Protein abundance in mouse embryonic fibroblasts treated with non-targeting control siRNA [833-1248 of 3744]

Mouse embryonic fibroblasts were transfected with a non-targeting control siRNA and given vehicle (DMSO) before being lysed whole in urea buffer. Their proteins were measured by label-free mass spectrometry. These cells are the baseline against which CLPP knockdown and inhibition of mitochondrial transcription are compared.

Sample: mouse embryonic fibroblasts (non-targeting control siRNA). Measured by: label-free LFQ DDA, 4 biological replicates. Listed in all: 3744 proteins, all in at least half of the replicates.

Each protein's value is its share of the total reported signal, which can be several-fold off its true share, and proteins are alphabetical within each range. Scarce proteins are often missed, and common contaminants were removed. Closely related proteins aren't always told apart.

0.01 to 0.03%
- Abcf1
- Acaa1a/Acaa1b
- Acadvl
- Acot7
- Acp1
- Acsf2
- Actl6a
- Actr1b
- Ahcyl1
- Ahsa1
- Aif1l
- Aifm1
- Akap12
- Anxa7
- Ap2s1
- Arf5
- Arhgap1
- Arpc2
- Arpp19
- Atp1b3
- Atp5f1e
- Atp6v1a
- Atp6v1b2
- Atp6v1g1
- Atxn2l
- B2m
- Bag6
- Bcat1
- Bclaf1
- Bin1
- Blmh
- Blvra
- Bop1
- Bysl
- Capg
- Capns1
- Cars1
- Cast
- Cat
- Cdc5l
- Cdh2
- Cdk4
- Celf1
- Cers5
- Cfl2
- Chd4
- Chtop
- Cisd1
- Cisd2
- Ckap5
- Clip1
- Clns1a
- Clptm1
- Cltb
- Col5a1
- Cope
- Cops2
- Cops3
- Cops4
- Cops6
- Cops8
- Cotl1
- Cox17
- Cox5b
- Cox6b1
- Cox6c
- Cpox
- Cpsf6
- Csde1
- Csnk2a1
- Csnk2b
- Cstf2
- Ctsd
- Ctsz
- Cul4b
- Cwc15
- Cyp20a1
- Cyp51a1
- Cyrib
- Dbnl
- Dcakd
- Dcps
- Dctn1
- Dctn2
- Ddah1
- Ddah2
- Ddx1
- Ddx39a
- Dis3
- Dkc1
- Dlat
- Dnajb1
- Dnajc8
- Dnajc9
- Dnm2
- Dnpep
- Dnph1
- Dpy30
- Dync1i2
- Dync1li1
- Edf1
- Eif4e
- Eif5b
- Elmo2
- Ergic1
- Erlin2
- Erp29
- Esyt1
- Fads1
- Fermt2
- Fh
- Fis1
- Fkbp11
- Fkbp3
- Fkbp8
- Fmr1
- Fn1
- Fubp1
- Fubp3
- Gaa
- Galk1
- Gar1
- Gclm
- Gdi1
- Gemin5
- Gfpt1
- Glg1
- Glipr2
- Glo1
- Glod4
- Glrx3
- Gls
- Gng12
- Grn
- Grpel1
- Grwd1
- Gsr
- Gtpbp1
- H1f10
- H2-D1/H2-L
- Hadh
- Hadha
- Hadhb
- Hars1
- Hcfc1
- Hdac1
- Hm13
- Hmga2
- Hmgb3
- Hmgn5
- Hmox2
- Hnrnpdl
- Hnrnpll
- Hnrnpr
- Hprt1
- Hsd17b12
- Hsd17b4
- Hypk
- Ide
- Idh1
- Idh3g
- Igf2bp1
- Ilf3
- Ilk
- Immt
- Ints3
- Ipo4
- Ipo9
- Itpa
- Ivd
- Kgd4
- Kif5b
- Krr1
- Ktn1
- Lamb1
- Larp1
- Lgals9
- Lig1
- Lims1
- Lman2
- Lnpk
- Lrp1
- Lrrfip1
- Lsm2
- Lsm7
- Lsm8
- Lss
- Lta4h
- Luc7l
- Luc7l2
- Luc7l3
- Lypla1
- M6pr
- Mad2l1
- Map1b
- Mapk1
- Mars1
- Mbnl1
- Metap2
- Mmgt1
- Mrpl12
- Mrto4
- Mta2
- Mtch2
- Mtdh
- Mthfd1
- Mvp
- Myadm
- Naa10
- Nans
- Nap1l4
- Naxe
- Ndrg1
- Ndufa4
- Ndufa8
- Ndufv1
- Nifk
- Nmt1
- Nop2
- Npepps
- Npm3
- Nrdc
- Nsun2
- Nucb1
- Nudcd2
- Nudt21
- Nup133
- Nup155
- Nup37
- Nup62
- Nup93
- Ogdh
- Ogt
- Ostf1
- P4ha2
- Pabpn1
- Pacsin2
- Pak2
- Parp1
- Parva
- Pck2
- Pclaf
- Pcmt1
- Pcnp
- Pdcd5
- Pdcl3
- Pdlim5
- Pes1
- Pfas
- Pfdn1
- Pfdn6
- Pgp
- Phpt1
- Picalm
- Pin1
- Pin4
- Pitpna
- Pitpnb
- Pitrm1
- Pla2g4a
- Plaa
- Plekhf1
- Plin3
- Plod1
- Pls3
- Plxnb2
- Pmfbp1
- Poldip3
- Pole3
- Polr2m
- Ppp1cb
- Ppp1cc
- Ppp1r14b
- Ppp1r7
- Ppp2r5d
- Prkaca
- Prpf8
- Prpsap1
- Psip1
- Psmb2
- Psmb7
- Psmd12
- Psmd5
- Psmd7
- Psmd8
- Psmd9
- Psme2
- Psme3
- Pspc1
- Ptrh2
- Purb
- Pycr2
- Qars1
- Rab10
- Rab5a
- Rad23b
- Ranbp2
- Rap1gds1
- Rbm25
- Rbx1
- Rcn2
- Rfc4
- Rfc5
- Rhoc
- Ripk3
- Rnaseh2b
- Rpa1
- Rras2
- Rwdd1
- S100a13
- Safb
- Sart1
- Scfd1
- Scp2
- Scpep1
- Sec22b
- Sec23b
- Sec24d
- Sec61a1
- Sec61b
- Sec61g
- Sf3a3
- Sf3b4
- Sf3b6
- Sfxn1
- Sfxn3
- Sgpl1
- Sin3a
- Slc16a1
- Slc25a24
- Slc2a1
- Smarca5
- Smarcc1
- Smc1a
- Smc2
- Smc4
- Smchd1
- Smu1
- Snrnp200
- Snrnp40
- Snrnp70
- Snrpa
- Snrpc
- Snx1
- Snx2
- Spats2
- Spr
- Sqstm1
- Srp68
- Srp72
- Srprb
- Srrm1
- Srrt
- Srsf9
- Stoml2
- Stt3a
- Stub1
- Stx12
- Suclg1
- Sugt1
- Surf4
- Tbc1d1
- Tbc1d15
- Tbcb
- Tcof1
- Tecr
- Tfg
- Thbs1
- Thop1
- Timm8a1
- Timm8b
- Tm9sf3
- Tmed10
- Tmed9
- Tmod3
- Tmx1
- Tnpo3
- Tomm22
- Tomm40
- Tomm70
- Tor1aip1
- Tpd52l2
- Tpp2
- Tsn
- Ttll12
- Txlna
- Txn2
- Txndc12
- Uap1l1
- Uba2
- Ube2m
- Ubl7
- Ubxn1
- Uggt1
- Uhrf1
- Umps
- Upf1
- Uqcrb
- Uso1
- Usp4
- Usp47
- Usp5
- Vamp8
- Vapb
- Vat1
- Vbp1
- Vps26a
- Vps29
- Wars1
- Wdr43
- Xrn2
- Yars1
- Ythdf1
- Ythdf3
- Znf207
- Znrd2